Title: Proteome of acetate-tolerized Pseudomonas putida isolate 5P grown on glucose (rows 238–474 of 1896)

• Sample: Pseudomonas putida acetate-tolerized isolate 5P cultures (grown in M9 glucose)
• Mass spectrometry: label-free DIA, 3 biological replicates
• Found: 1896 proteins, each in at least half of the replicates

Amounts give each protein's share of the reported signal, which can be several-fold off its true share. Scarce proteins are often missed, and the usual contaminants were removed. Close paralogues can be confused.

Universal stress protein family (PP_2648): 0.1%; Lipoprotein, putative (PP_1325): 0.1%; Ribosome-recycling factor (frr): 0.1%; Cold-shock domain family protein (PP_1099): 0.1%; Ribonuclease R (vacB): 0.1%; Aspartate-semialdehyde dehydrogenase (asd): 0.1%; D-alanyl-D-alanine carboxypeptidase (dacA): 0.1%; Epimerase KguE, putative (PP_3379): 0.1%; Serine--tRNA ligase (serS): 0.1%; Acetolactate synthase, catabolic, putative (PP_1157): 0.1%; Glyceraldehyde-3-phosphate dehydrogenase, putative (PP_3443): 0.1%; ATP-dependent Clp protease, ATP-binding subunit ClpA (clpA): 0.099%; DNA topoisomerase 1 (topA): 0.097%; Outer membrane protein assembly factor BamA (bamA): 0.097%; Gluconokinase (gnuK): 0.096%; Tryptophan synthase alpha chain (trpA): 0.096%; 4-hydroxy-tetrahydrodipicolinate reductase (dapB): 0.096%; Homoserine dehydrogenase (hom): 0.094%; Ornithine decarboxylase, putative (PP_0864): 0.094%; Glutamate--tRNA ligase (gltX): 0.093%; Recombination-associated protein RdgC (rdgC): 0.092%; Amino acid ABC transporter, periplasmic amino acid-binding protein (PP_1071): 0.091%; Lipoprotein, putative (PP_1238): 0.091%; Branched-chain amino acid ABC transporter, periplasmic amino acid-binding protein (braC): 0.09%.
Isocitrate dehydrogenase (icd): 0.09%; 1-(5-phosphoribosyl)-5-[(5-phosphoribosylamino)methylideneamino] imidazole-4-carboxamide isomerase (hisA): 0.089%; dTDP-glucose 4,6-dehydratase (rmlB): 0.088%; Phosphoribosylaminoimidazole-succinocarboxamide synthase (purC): 0.088%; Probable efflux pump membrane transporter TtgB (ttgB): 0.088%; DUF1329 domain-containing protein (PP_0766): 0.087%; Glucose-1-phosphate thymidylyltransferase (rmlA): 0.087%; Polyphosphate kinase (ppk): 0.086%; 3-phosphoshikimate 1-carboxyvinyltransferase (PP_1770): 0.086%; Protein translocase subunit SecY (secY): 0.086%; Glutamate dehydrogenase (gdhA): 0.086%; 3-isopropylmalate dehydratase small subunit (leuD): 0.086%; Dehydrogenase subunit, putative (PP_1661): 0.086%; Outer membrane protein assembly factor BamB (bamB): 0.086%; Anthranilate synthase, component I (trpE): 0.085%; Mannose-6-phosphate isomerase/mannose-1-phosphate guanylyltransferase (PP_1776): 0.084%; Glutamine--tRNA ligase (glnS): 0.083%; LPS-assembly lipoprotein LptE (lptE): 0.082%; Xenobiotic reductase, putative (PP_1478): 0.081%; Phosphoglucomutase, alpha-D-glucose phosphate-specific (PP_3578): 0.081%; Peptidylprolyl isomerase (PP_2304): 0.081%; Phospho-2-dehydro-3-deoxyheptonate aldolase (aroF-1): 0.08%; 2-ketogluconate kinase (kguK): 0.08%; Outer membrane ferripyoverdine receptor (fpvA): 0.08%.
Tyrosine--tRNA ligase (tyrS): 0.08%; Bifunctional protein PutA (putA): 0.08%; Dihydroorotase (pyrC): 0.079%; Uncharacterized protein (PP_3785): 0.079%; Glutamate synthase, small subunit, putative (PP_4037): 0.079%; 5-methyltetrahydrofolate--homocysteine methyltransferase (metH): 0.079%; Acetylornithine aminotransferase (argD): 0.079%; Site-determining protein (minD): 0.079%; Acetolactate synthase, small subunit (ilvN): 0.078%; Gluconate transporter (gntP): 0.078%; Histidinol-phosphate aminotransferase (hisC): 0.078%; Acetyl-coenzyme A carboxylase carboxyl transferase subunit beta (accD): 0.078%; Acetyl-coenzyme A synthetase 1 (acsA1): 0.077%; Phosphoribosylamine--glycine ligase (purD): 0.077%; D-2-hydroxyglutarate dehydrogenase (ydiJ): 0.077%; AsmA domain-containing protein (PP_0287): 0.076%; Aminoglycoside phosphotransferase domain-containing protein (PP_4684): 0.076%; Probable thiol peroxidase (tpx): 0.076%; S1 RNA binding domain protein (PP_0245): 0.075%; PmbA protein (pmbA): 0.075%; Octylprenyl diphosphate synthase (ispB): 0.075%; LysM domain protein (PP_0258): 0.075%; Glycine dehydrogenase (decarboxylating) 1 (gcvP1): 0.074%; Tryptophan--tRNA ligase (trpS): 0.074%.
Aspartyl/glutamyl-tRNA(Asn/Gln) amidotransferase subunit B (gatB): 0.074%; Histidine--tRNA ligase (hisS): 0.073%; UDP-3-O-acyl-N-acetylglucosamine deacetylase (lpxC): 0.073%; Ribonucleoside-diphosphate reductase subunit beta (nrdB): 0.073%; Carbamoyltransferase, NodU family (PP_4944): 0.073%; Sulfate adenylyltransferase subunit 2 (cysD): 0.073%; Aspartate carbamoyltransferase catalytic subunit (pyrB): 0.073%; Heavy metal translocating P-type ATPase (PP_0586): 0.073%; Phosphoserine phosphatase (serB): 0.073%; Large ribosomal subunit protein bL32 (rpmF): 0.073%; Uracil phosphoribosyltransferase (upp): 0.072%; Bifunctional protein GlmU (glmU): 0.072%; Acetyl-coenzyme A carboxylase carboxyl transferase subunit alpha (accA): 0.072%; Formate-dependent phosphoribosylglycinamide formyltransferase (purT): 0.072%; Conserved domain protein (PP_1246): 0.071%; Heat-shock protein IbpA (ibpA): 0.071%; Chaperone SurA (surA): 0.071%; N(4)-bis(aminopropyl)spermidine synthase C-terminal domain-containing protein (PP_5395): 0.07%; 3-oxoacyl-(Acyl-carrier-protein) reductase (fabG): 0.07%; NADH dehydrogenase I, F subunit (nuoF): 0.07%; Gluconate dehydrogenase, putative (PP_3383): 0.07%; DNA-binding stress protein, putative (PP_1210): 0.069%; Elongation factor 4 (lepA): 0.069%; ATP phosphoribosyltransferase regulatory subunit (hisZ): 0.069%.
4-hydroxy-tetrahydrodipicolinate synthase (dapA): 0.069%; 4-hydroxy-3-methylbut-2-en-1-yl diphosphate synthase (flavodoxin) (ispG): 0.069%; Large ribosomal subunit protein bL33 (rpmG): 0.068%; Methylenetetrahydrofolate reductase (metF): 0.068%; Cysteine--tRNA ligase (cysS): 0.068%; Endoribonuclease (PP_5303): 0.068%; Protein HflC (hflC): 0.067%; Chaperone protein DnaJ (dnaJ): 0.067%; Thioredoxin reductase (trxB): 0.067%; Aminotransferase, class I (PP_0817): 0.067%; Aminotransferase (PP_3786): 0.067%; ATP phosphoribosyltransferase (hisG): 0.067%; RNA-binding protein Hfq (hfq): 0.066%; Acetylglutamate kinase (argB): 0.066%; N-carbamoyl-beta-alanine amidohydrolase, putative (PP_4034): 0.066%; Peptidyl-prolyl cis-trans isomerase (fklB-2): 0.065%; Glutamyl-tRNA(Gln) amidotransferase subunit A (gatA): 0.065%; Acetyl-CoA hydrolase/transferase family protein (PP_0154): 0.065%; Chaperone protein HscA homolog (hscA): 0.065%; Transcriptional regulator FleQ (fleQ): 0.065%; Protein RecA (recA): 0.065%; Malate synthase G (glcB): 0.064%; Lon protease (lon-1): 0.064%; Uncharacterized protein (PP_3106): 0.064%.
Phosphoglucosamine mutase (glmM): 0.064%; ABC transporter, ATP-binding protein (PP_2131): 0.064%; Preprotein translocase, YajC subunit (yajC): 0.064%; Ribosome-binding ATPase YchF (ychF): 0.063%; Cysteine ABC transporter, periplasmic cysteine-binding protein, putative (PP_0227): 0.063%; Nitrogen regulatory protein P-II (PP_5234): 0.063%; Bifunctional protein FolD 2 (folD2): 0.063%; dTDP-4-dehydrorhamnose 3,5-epimerase (rmlC): 0.062%; Probable malate:quinone oxidoreductase 2 (mqo2): 0.062%; Phenylalanine--tRNA ligase alpha subunit (pheS): 0.062%; Transcription termination/antitermination protein NusG (nusG): 0.062%; Glucans biosynthesis protein G (opgG): 0.061%; Electron transfer flavoprotein-ubiquinone oxidoreductase, putative (PP_4203): 0.061%; Dienelactone hydrolase family protein (PP_4178): 0.061%; Glutamate-1-semialdehyde 2,1-aminomutase (hemL): 0.061%; Transcription-repair-coupling factor (mfd): 0.061%; Fructose-1,6-bisphosphatase class 1 (fbp): 0.061%; Cold shock protein CspA (cspA-2): 0.061%; Phosphoserine aminotransferase (serC): 0.06%; NADH-quinone oxidoreductase subunit B (nuoB): 0.06%; Catalase (katA): 0.06%; Protein-export protein SecB (secB): 0.06%; AMP nucleosidase (amn): 0.059%; Biosynthetic arginine decarboxylase (speA): 0.059%.
Chromosome partitioning protein ParA (PP_0693): 0.059%; Signal recognition particle protein (ffh): 0.059%; DNA polymerase I (polA): 0.059%; Nicotinate-nucleotide pyrophosphorylase (nadC): 0.058%; UDP-N-acetylmuramoyl-L-alanyl-D-glutamate--2,6-diaminopimelate ligase (murE): 0.058%; N-acetyl-gamma-glutamyl-phosphate reductase 1 (argC1): 0.058%; Membrane protein insertase YidC (yidC): 0.058%; 3-oxoacyl-[acyl-carrier-protein] synthase 2 (fabF): 0.058%; Lipoyl synthase (lipA): 0.057%; Phosphoenolpyruvate-protein phosphotransferase PtsP (ptsP): 0.057%; Cytochrome o ubiquinol oxidase, subunit I (cyoB): 0.057%; Methyl-accepting chemotaxis protein McpQ (mcpQ): 0.056%; Glutaminase-asparaginase (ansB): 0.056%; Aminomethyltransferase (gcvT-1): 0.056%; Cysteine synthase (cysK): 0.056%; Non-ribosomal peptide synthetase domain protein, putative (PP_4220): 0.056%; Basic amino acid ABC transporter, periplasmic basic amino acid-binding protein (PP_4486): 0.055%; Ribosome hibernation promoting factor (hpf): 0.055%; Thioredoxin (trx-2): 0.055%; ATP-binding protein (PP_3988): 0.055%; Acyl-CoA dehydrogenase, putative (PP_0368): 0.055%; RNA polymerase-binding transcription factor DksA (dksA): 0.055%; Aldose-ketose isomerase (PP_1014): 0.055%; GTPase Der (der): 0.055%.
Methylmalonate semialdehyde dehydrogenase (mmsA-2): 0.054%; Amino acid ABC transporter, periplasmic amino acid-binding protein (PP_5024): 0.054%; Arginine biosynthesis bifunctional protein ArgJ (argJ): 0.054%; Small ribosomal subunit protein uS15 (rpsO): 0.054%; Phosphopantetheine adenylyltransferase (coaD): 0.054%; Aconitate hydratase, putative (PP_2336): 0.054%; Antioxidant protein LsfA (lsfA): 0.054%; Dihydroorotate dehydrogenase family protein (PP_4038): 0.054%; Uridylate kinase (pyrH): 0.054%; Glycine--tRNA ligase alpha subunit (glyQ): 0.053%; SPFH domain/Band 7 family protein (PP_4834): 0.053%; UTP--glucose-1-phosphate uridylyltransferase (galU): 0.053%; UDP-N-acetylmuramate:L-alanyl-gamma-D-glutamyl-meso-diaminopimelate ligase (mpl): 0.053%; Coproporphyrinogen-III oxidase (hemN): 0.053%; Aspartate ammonia-lyase (aspA): 0.053%; Polyhydroxyalkanoate granule-associated protein GA2 (PP_5007): 0.052%; Tetratricopeptide repeat protein (PP_1787): 0.052%; HflK protein (hflK): 0.052%; ATP synthase subunit delta (atpH): 0.052%; Aldehyde dehydrogenase family protein (PP_5278): 0.051%; UPF0312 protein PP_4981 (PP_4981): 0.051%; Queuine tRNA-ribosyltransferase (tgt): 0.051%; Aconitate hydratase (acnA): 0.051%; Cell division protein ZipA (zipA): 0.051%.
NH(3)-dependent NAD(+) synthetase (nadE): 0.051%; Cobalamin biosynthesis protein CobW (cobW): 0.051%; Peptide chain release factor 3 (prfC): 0.051%; Purine-binding chemotaxis protein CheW (cheW): 0.05%; Gamma-glutamyl phosphate reductase (proA): 0.05%; 3-dehydroquinate synthase (aroB): 0.05%; Bifunctional protein HldE (hldE): 0.05%; Periplasmic thiosulfate-binding protein (PP_4305): 0.049%; Diaminopimelate decarboxylase (lysA-2): 0.049%; SPOR domain-containing protein (PP_5077): 0.049%; Transaldolase (tal): 0.049%; ATP-dependent RNA helicase, DEAD box family (PP_4532): 0.049%; Methyl-accepting chemotaxis transducer (PP_2310): 0.049%; Guanosine-3',5'-bis(Diphosphate) 3'-pyrophosphohydrolase (spoT): 0.049%; Acetyl-CoA carboxylase, biotin carboxyl carrier protein (accB): 0.049%; Type VI secretion system effector, Hcp1 family (PP_3089): 0.048%; Dihydrodipicolinate synthase, putative (PP_2036): 0.048%; Membrane-bound lytic murein transglycosylase, putative (PP_4798): 0.048%; Bifunctional glutamine synthetase adenylyltransferase/adenylyl-removing enzyme (glnE): 0.048%; Synthetase, putative (PP_1111): 0.048%; Lipoprotein, putative (PP_0753): 0.047%; 3-octaprenyl-4-hydroxybenzoate carboxy-lyase (ubiD): 0.047%; Inorganic pyrophosphatase (ppa): 0.046%; DNA mismatch repair protein MutS (mutS): 0.046%.
Lipopolysaccharide ABC export system, ATP-binding protein (PP_1779): 0.046%; Imelysin-like domain-containing protein (PP_0909): 0.046%; Gluconate dehydrogenase cytochrome c subunit, putative (PP_3382): 0.046%; Flagellar brake protein YcgR (ycgR): 0.046%; N5-carboxyaminoimidazole ribonucleotide mutase (purE): 0.046%; Carboxyl-terminal protease (PP_5058): 0.046%; Transcriptional regulator Fur (fur): 0.046%; ATP-dependent Clp protease proteolytic subunit (clpP): 0.046%; Alginate biosynthesis negative regulator, serine protease AlgY (algY): 0.046%; Pyrimidine/purine nucleoside phosphorylase (ppnP): 0.046%; Outer membrane protein OmpH (ompH): 0.045%; Soluble pyridine nucleotide transhydrogenase (sthA): 0.045%; Extracellular protein, putative (PP_0570): 0.044%; Exopolyphosphatase (ppx): 0.044%; Large ribosomal subunit protein bL35 (rpmI): 0.044%; Glutamine--fructose-6-phosphate aminotransferase [isomerizing] (glmS): 0.044%; Aminotransferase, class I (PP_1588): 0.044%; Beta-ketoacyl-[acyl-carrier-protein] synthase III N-terminal domain-containing protein (PP_3787): 0.044%; ATP-dependent helicase HrpA (hrpA): 0.044%; Uncharacterized protein (PP_3104): 0.043%; TIGR04255 family protein (PP_0018): 0.043%.